Title: Deoxyhypusine hydroxylase (DOHH) in Sus scrofa

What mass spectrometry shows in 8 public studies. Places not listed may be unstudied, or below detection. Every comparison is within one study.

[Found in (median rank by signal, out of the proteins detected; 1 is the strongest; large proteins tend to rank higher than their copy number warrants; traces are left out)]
fermented sausage (Sus scrofa with Lactococcus lactis) — no. 1000 of 1900 (1 study)
granulosa cells — no. 1900 of 4300 (1 study)
longissimus dorsi muscle — no. 2300 of 5100 (1 study)
pancreas — no. 2700 of 6500 (2 studies, 2400 to 3000)
skeletal muscle — no. 1900 of 3000 (1 study)
pancreatic ductal organoids — no. 3400 of 8300 (1 study)
liver — no. 3300 of 5600 (1 study)